# Pseudomonas aeruginosa PA14_67470 DUF924 domain-containing protein [A0A0H2ZHK8]

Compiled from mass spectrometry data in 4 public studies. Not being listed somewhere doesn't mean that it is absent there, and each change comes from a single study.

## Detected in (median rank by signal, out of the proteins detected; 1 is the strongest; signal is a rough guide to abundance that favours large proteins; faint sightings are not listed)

* cultured cells; rank 1500 of 2800 (3 studies, 1500 to 2300)

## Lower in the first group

* nutrient-replete growth vs 48 h nitrogen starvation, in Pseudomonas aeruginosa UCBPP-PA14 cells in MOPS minimal medium: 1.6x (n=4)
* 3 h vs 1 h of growth, in Pseudomonas aeruginosa PA14 liquid cultures: 1.7x (n=4)